# Proteome changes in human WPMY-1 prostate stromal cells stably overexpressing miR-141

miR-141 is a member of the miR-200 microRNA family that ovarian cancer cells release in exosomes and that can be taken up by neighbouring stromal fibroblasts. To mimic this, WPMY-1, an immortalized human prostate stromal line with myofibroblast features, was made to stably overexpress miR-141 and compared with cells carrying a scrambled control. The study proposes that miR-141 represses YAP1, a transcriptional effector of the Hippo pathway, turning fibroblasts towards a proinflammatory cancer-associated phenotype. This departs from the usual view that YAP1 activity drives contractile, matrix-remodelling cancer-associated fibroblasts.

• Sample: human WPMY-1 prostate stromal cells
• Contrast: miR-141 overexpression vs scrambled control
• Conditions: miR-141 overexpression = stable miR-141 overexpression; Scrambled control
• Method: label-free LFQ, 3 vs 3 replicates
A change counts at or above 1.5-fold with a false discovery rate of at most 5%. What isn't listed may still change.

Of 2912 proteins tested, 60 were higher and 81 lower in “miR-141 overexpression” than in “Scrambled control”.

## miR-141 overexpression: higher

| Gene | Accession | Protein | Factor | Same direction in | q |
| --- | --- | --- | --- | --- | --- |
| ANXA3 | P12429 | Annexin A3 | 11× | 3/3 | 3e-05 |
| AHNAK2 | Q8IVF2 | Protein AHNAK2 | 7.3× | 3/3 | 5e-07 |
| ANPEP | P15144 | Aminopeptidase N | 4.2× | 3/3 | 6e-06 |
| BCAR3 | O75815 | Breast cancer anti-estrogen resistance protein 3 | 3.3× | 3/3 | 0.0007 |
| S100A4 | P26447 | Protein S100-A4 | 2.7× | 3/3 | 8e-06 |
| TUBA4A | P68366 | Tubulin alpha-4A chain | 2.6× | 3/3 | 5e-06 |
| ALDH1A3 | P47895 | Retinaldehyde dehydrogenase 3 | 2.4× | 3/3 | 4e-08 |
| TES | Q9UGI8 | Testin | 2.3× | 3/3 | 0.002 |
| ITPR3 | Q14573 | Inositol 1,4,5-trisphosphate-gated calcium channel ITPR3 | 2.2× | 3/3 | 0.0006 |
| UQCR10 | Q9UDW1 | Cytochrome b-c1 complex subunit 9 | 2.2× | 3/3 | 0.0003 |
| ITGA2 | P17301 | Integrin alpha-2 | 2.2× | 3/3 | 2e-06 |
| SH3KBP1 | Q96B97 | SH3 domain-containing kinase-binding protein 1 | 2.1× | 3/3 | 0.0003 |
| NT5E | P21589 | 5'-nucleotidase | 2× | 3/3 | 3e-06 |
| TMSB4X | P62328 | Thymosin beta-4 | 2× | 3/3 | 8e-07 |
| MMP14 | P50281 | Matrix metalloproteinase-14 | 1.9× | 3/3 | 0.0004 |
| HMGN1 | P05114 | Non-histone chromosomal protein HMG-14 | 1.9× | 3/3 | 0.001 |
| NEDD4L | Q96PU5 | E3 ubiquitin-protein ligase NEDD4-like | 1.9× | 3/3 | 0.0007 |
| LNPEP | Q9UIQ6 | Leucyl-cystinyl aminopeptidase | 1.8× | 3/3 | 0.0004 |
| NDRG1 | Q92597 | Protein NDRG1 | 1.7× | 3/3 | 1e-05 |
| ARHGAP18 | Q8N392 | Rho GTPase-activating protein 18 | 1.7× | 3/3 | 0.001 |
| GLRX | P35754 | Glutaredoxin-1 | 1.7× | 3/3 | 5e-05 |
| DYNLT1 | P63172 | Dynein light chain Tctex-type 1 | 1.7× | 3/3 | 0.0001 |
| HMGA2 | P52926 | High mobility group protein HMGI-C | 1.7× | 3/3 | 0.0002 |
| RHOC | P08134 | Rho-related GTP-binding protein RhoC | 1.7× | 3/3 | 6e-06 |
| SQSTM1 | Q13501 | Sequestosome-1 | 1.6× | 3/3 | 4e-07 |
| NCEH1 | Q6PIU2 | Neutral cholesterol ester hydrolase 1 | 1.6× | 3/3 | 6e-06 |
| SOAT1 | P35610 | Sterol O-acyltransferase 1 | 1.6× | 3/3 | 0.004 |
| MEAK7 | Q6P9B6 | MTOR-associated protein MEAK7 | 1.6× | 3/3 | 0.001 |
| ORC4 | O43929 | Origin recognition complex subunit 4 | 1.6× | 3/3 | 0.006 |
| S100A10 | P60903 | Protein S100-A10 | 1.6× | 3/3 | 1e-06 |
| MGST1 | P10620 | Microsomal glutathione S-transferase 1 | 1.6× | 3/3 | 5e-05 |
| NAMPT | P43490 | Nicotinamide phosphoribosyltransferase | 1.6× | 3/3 | 9e-07 |
| NUDT9 | Q9BW91 | ADP-ribose pyrophosphatase, mitochondrial | 1.6× | 3/3 | 0.002 |
| BCAR1 | P56945 | Breast cancer anti-estrogen resistance protein 1 | 1.5× | 3/3 | 0.0003 |
| UCHL3 | P15374 | Ubiquitin carboxyl-terminal hydrolase isozyme L3 | 1.5× | 3/3 | 0.0001 |
| GNPDA1 | P46926 | Glucosamine-6-phosphate deaminase 1 | 1.5× | 3/3 | 2e-06 |
| CSTB | P04080 | Cystatin-B | 1.5× | 3/3 | 4e-06 |
| ATP5PF | P18859 | ATP synthase peripheral stalk subunit F6, mitochondrial | 1.5× | 3/3 | 0.0001 |
| CAST | P20810 | Calpastatin | 1.5× | 3/3 | 6e-06 |
| TPBG | Q13641 | Trophoblast glycoprotein | 1.5× | 3/3 | 0.002 |
| UACA | Q9BZF9 | Uveal autoantigen with coiled-coil domains and ankyrin repeats | 1.5× | 3/3 | 0.008 |
| CTSB | P07858 | Cathepsin B | 1.5× | 3/3 | 0.0001 |
| TGM2 | P21980 | Protein-glutamine gamma-glutamyltransferase 2 | 1.5× | 3/3 | 0.001 |
| CPT1A | P50416 | Carnitine O-palmitoyltransferase 1, liver isoform | 1.5× | 3/3 | 0.0002 |

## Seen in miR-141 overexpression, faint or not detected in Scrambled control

| Gene | Protein id | Description | Replicates detected |
| --- | --- | --- | --- |
| NT5DC1 | Q5TFE4 | 5'-nucleotidase domain-containing protein 1 | 3/3 |
| SNRPG/SNRPGP15 | P62308 | Small nuclear ribonucleoprotein G | 3/3 |
| LSM5 | Q9Y4Y9 | U6 snRNA-associated Sm-like protein LSm5 | 3/3 |
| HDHD5 | Q9BXW7 | Haloacid dehalogenase-like hydrolase domain-containing 5 | 3/3 |
| PIP4K2C | Q8TBX8 | Phosphatidylinositol 5-phosphate 4-kinase type-2 gamma | 3/3 |
| LPCAT1 | Q8NF37 | Lysophosphatidylcholine acyltransferase 1 | 3/3 |
| CLTB | P09497 | Clathrin light chain B | 3/3 |
| FAM3C | Q92520 | Protein FAM3C | 3/3 |
| C11orf68 | Q9H3H3 | UPF0696 protein C11orf68 | 3/3 |
| IPO8 | O15397 | Importin-8 | 3/3 |
| ACTR1B | P42025 | Beta-centractin | 3/3 |
| MRPL40 | Q9NQ50 | Large ribosomal subunit protein mL40 | 3/3 |
| HSBP1 | O75506 | Heat shock factor-binding protein 1 | 3/3 |
| COX20 | Q5RI15 | Cytochrome c oxidase assembly protein COX20, mitochondrial | 3/3 |
| CISD2 | Q8N5K1 | CDGSH iron-sulfur domain-containing protein 2 | 3/3 |
| TMED4 | Q7Z7H5 | Transmembrane emp24 domain-containing protein 4 | 3/3 |

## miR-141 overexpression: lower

| Gene name | Accession | Name | Factor | Same direction in | q |
| --- | --- | --- | --- | --- | --- |
| COL3A1 | P02461 | Collagen alpha-1(III) chain | 9.5× | 3/3 | 2e-05 |
| RPL35 | P42766 | Large ribosomal subunit protein uL29 | 5.1× | 3/3 | 2e-05 |
| H1-3 | P16402 | Histone H1.3 | 2.9× | 3/3 | 5e-08 |
| H1-4 | P10412 | Histone H1.4 | 2.7× | 3/3 | 8e-09 |
| ACTA1/ACTC1/ACTG2/… | P68133 | Actin, alpha skeletal muscle | 2.6× | 3/3 | 5e-08 |
| TAGLN | Q01995 | Transgelin | 2.5× | 3/3 | 5e-08 |
| COL1A2 | P08123 | Collagen alpha-2(I) chain | 2.5× | 3/3 | 5e-08 |
| GNL2 | Q13823 | Nucleolar GTP-binding protein 2 | 2.5× | 3/3 | 1e-05 |
| MYH14 | Q7Z406 | Myosin-14 | 2.4× | 2/2 | 0.04 |
| ASPSCR1 | Q9BZE9 | Tether containing UBX domain for GLUT4 | 2.4× | 3/3 | 9e-05 |
| SERPINB2 | P05120 | Plasminogen activator inhibitor 2 | 2.3× | 3/3 | 0.0002 |
| H2AC6/H2AC25/H2AC4 | Q93077 | Histone H2A type 1-C | 2.3× | 3/3 | 8e-08 |
| COL12A1 | Q99715 | Collagen alpha-1(XII) chain | 2.3× | 3/3 | 0.002 |
| YWHAG | P61981 | 14-3-3 protein gamma | 2.3× | 3/3 | 5e-08 |
| MYL9 | P24844 | Myosin regulatory light polypeptide 9 | 2.2× | 3/3 | 5e-08 |
| NOP10 | Q9NPE3 | H/ACA ribonucleoprotein complex subunit 3 | 2.2× | 3/3 | 0.002 |
| GJA1 | P17302 | Gap junction alpha-1 protein | 2.2× | 3/3 | 0.0001 |
| H1-2 | P16403 | Histone H1.2 | 2.2× | 3/3 | 4e-08 |
| COX6A1 | P12074 | Cytochrome c oxidase subunit 6A1, mitochondrial | 2.1× | 3/3 | 7e-07 |
| RPL36 | Q9Y3U8 | Large ribosomal subunit protein eL36 | 2.1× | 3/3 | 7e-07 |
| QNG1 | Q5T6V5 | Queuosine 5'-phosphate N-glycosylase/hydrolase | 2× | 3/3 | 0.001 |
| COL1A1 | P02452 | Collagen alpha-1(I) chain | 2× | 3/3 | 4e-08 |
| RPS23 | P62266 | Small ribosomal subunit protein uS12 | 2× | 3/3 | 2e-06 |
| CIZ1 | Q9ULV3 | Cip1-interacting zinc finger protein | 2× | 3/3 | 0.03 |
| H1-5 | P16401 | Histone H1.5 | 2× | 3/3 | 8e-07 |
| LXN | Q9BS40 | Latexin | 2× | 3/3 | 5e-05 |
| COL5A1 | P20908 | Collagen alpha-1(V) chain | 1.9× | 3/3 | 6e-06 |
| RPL15 | P61313 | Large ribosomal subunit protein eL15 | 1.9× | 3/3 | 9e-05 |
| CCDC86 | Q9H6F5 | Coiled-coil domain-containing protein 86 | 1.9× | 3/3 | 2e-05 |
| RPL28 | P46779 | Large ribosomal subunit protein eL28 | 1.9× | 3/3 | 7e-07 |
| H3C15 | Q71DI3 | Histone H3.2 | 1.8× | 3/3 | 3e-07 |
| S100A6 | P06703 | Protein S100-A6 | 1.8× | 3/3 | 1e-07 |
| FBXO28 | Q9NVF7 | F-box only protein 28 | 1.8× | 2/2 | 0.04 |
| NNMT | P40261 | Nicotinamide N-methyltransferase | 1.8× | 3/3 | 3e-06 |
| PABPN1 | Q86U42 | Polyadenylate-binding protein 2 | 1.8× | 3/3 | 0.0001 |
| H1-10 | Q92522 | Histone H1.10 | 1.7× | 2/2 | 0.0002 |
| TGFB1I1 | O43294 | Transforming growth factor beta-1-induced transcript 1 protein | 1.7× | 3/3 | 0.002 |
| WDR45B | Q5MNZ6 | WD repeat domain phosphoinositide-interacting protein 3 | 1.7× | 2/2 | 0.007 |
| LAMP1 | P11279 | Lysosome-associated membrane glycoprotein 1 | 1.7× | 3/3 | 0.0002 |
| H2AZ2/H2AZ1 | Q71UI9 | Histone H2A.V | 1.7× | 3/3 | 2e-06 |
| RPL18A | Q02543 | Large ribosomal subunit protein eL20 | 1.7× | 3/3 | 4e-05 |
| RPL7 | P18124 | Large ribosomal subunit protein uL30 | 1.7× | 3/3 | 3e-07 |
| RPL19 | P84098 | Large ribosomal subunit protein eL19 | 1.7× | 3/3 | 1e-06 |
| RRP7A | Q9Y3A4 | Ribosomal RNA-processing protein 7 homolog A | 1.7× | 3/3 | 0.004 |
| FAU | P62861 | Ubiquitin-like FUBI-ribosomal protein eS30 fusion protein | 1.6× | 3/3 | 5e-06 |
| RPS15 | P62841 | Small ribosomal subunit protein uS19 | 1.6× | 3/3 | 2e-06 |
| RPL14 | P50914 | Large ribosomal subunit protein eL14 | 1.6× | 3/3 | 2e-05 |
| H1-1 | Q02539 | Histone H1.1 | 1.6× | 3/3 | 0.0006 |
| RSL1D1 | O76021 | Ribosomal L1 domain-containing protein 1 | 1.6× | 3/3 | 7e-07 |
| CLTA | P09496 | Clathrin light chain A | 1.6× | 3/3 | 4e-05 |
| RPL4 | P36578 | Large ribosomal subunit protein uL4 | 1.6× | 3/3 | 7e-07 |
| RPL18 | Q07020 | Large ribosomal subunit protein eL18 | 1.6× | 3/3 | 2e-05 |
| ATAD2 | Q6PL18 | ATPase family AAA domain-containing protein 2 | 1.6× | 3/3 | 0.0009 |
| NOTCH2 | Q04721 | Neurogenic locus notch homolog protein 2 | 1.6× | 2/2 | 0.05 |
| LOX | P28300 | Protein-lysine 6-oxidase | 1.6× | 3/3 | 9e-06 |
| FILIP1L | Q4L180 | Filamin A-interacting protein 1-like | 1.6× | 3/3 | 0.0005 |
| MYH10 | P35580 | Myosin-10 | 1.6× | 3/3 | 7e-07 |
| NOC3L | Q8WTT2 | Nucleolar complex protein 3 homolog | 1.6× | 3/3 | 0.0003 |
| RRS1 | Q15050 | Ribosome biogenesis regulatory protein homolog | 1.6× | 3/3 | 0.001 |
| SPARC | P09486 | SPARC | 1.6× | 3/3 | 1e-05 |
| CBX1 | P83916 | Chromobox protein homolog 1 | 1.5× | 3/3 | 0.0003 |
| CCDC8 | Q9H0W5 | Coiled-coil domain-containing protein 8 | 1.5× | 3/3 | 0.01 |
| NCOR2 | Q9Y618 | Nuclear receptor corepressor 2 | 1.5× | 3/3 | 0.0004 |
| DNAJA2 | O60884 | DnaJ homolog subfamily A member 2 | 1.5× | 3/3 | 6e-05 |
| VASN | Q6EMK4 | Vasorin | 1.5× | 3/3 | 0.004 |
| HSPB1 | P04792 | Heat shock protein beta-1 | 1.5× | 3/3 | 1e-06 |
| STOM | P27105 | Stomatin | 1.5× | 3/3 | 0.003 |
| WDR44 | Q5JSH3 | WD repeat-containing protein 44 | 1.5× | 2/2 | 0.007 |
| TMEM263 | Q8WUH6 | Transmembrane protein 263 | 1.5× | 3/3 | 0.0006 |

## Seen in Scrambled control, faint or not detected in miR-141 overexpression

| Gene name | Protein id | Description | Replicates detected |
| --- | --- | --- | --- |
| SRP9 | P49458 | Signal recognition particle 9 kDa protein | 3/3 |
| MBNL1 | Q9NR56 | Muscleblind-like protein 1 | 3/3 |
| MRPL30 | Q8TCC3 | Large ribosomal subunit protein uL30m | 3/3 |
| H1-0 | P07305 | Histone H1.0 | 3/3 |
| PSMD9 | O00233 | 26S proteasome non-ATPase regulatory subunit 9 | 3/3 |
| PCNP | Q8WW12 | PEST proteolytic signal-containing nuclear protein | 3/3 |
| P3H3 | Q8IVL6 | Prolyl 3-hydroxylase 3 | 3/3 |
| CAP2 | P40123 | Adenylyl cyclase-associated protein 2 | 3/3 |
| POLR2E | P19388 | DNA-directed RNA polymerases I, II, and III subunit RPABC1 | 3/3 |
| TMEM126A | Q9H061 | Transmembrane protein 126A | 3/3 |
| FDXR | P22570 | NADPH:adrenodoxin oxidoreductase, mitochondrial | 3/3 |
| DCAF7 | P61962 | DDB1- and CUL4-associated factor 7 | 3/3 |

Several collagens (COL1A1, COL1A2, COL3A1, COL5A1, COL12A1) and contractile proteins such as transgelin, myosin light chain 9 and smooth-muscle-type actins are lower. This points to a weaker matrix-producing, contractile myofibroblast program. Linker histones H1 also fall, and because the comparison is one stably transduced population against one control, some changes may reflect selection of the lines rather than miR-141 itself.